# PC O-20:1_18:1

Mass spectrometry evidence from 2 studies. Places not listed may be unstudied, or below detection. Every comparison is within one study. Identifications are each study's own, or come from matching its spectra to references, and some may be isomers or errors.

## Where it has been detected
* PANC-1 cells (Homo sapiens); 1 study
* MIA PaCa-2 cells (Homo sapiens); 1 study
* RCC4 cells (Homo sapiens); 1 study